TRAF2 and NCK interacting kinase (TNIK), Sus scrofa

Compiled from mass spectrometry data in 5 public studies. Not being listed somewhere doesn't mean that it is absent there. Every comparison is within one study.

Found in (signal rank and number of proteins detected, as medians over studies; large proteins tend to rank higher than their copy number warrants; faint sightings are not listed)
  caudate nucleus: #1100 of 5100 (1 study)
  cerebral cortex: #1100 of 4600 (1 study)
  jejunum: #1600 of 3500 (1 study)
  pituitary gland: #2600 of 6400 (1 study)
  right atrium: #2800 of 5200 (1 study)
  left atrium: #2900 of 5200 (1 study)
  longissimus dorsi muscle: #2800 of 5100 (1 study)
  left ventricle: #3000 of 5000 (1 study)
  right ventricle: #3300 of 5000 (1 study)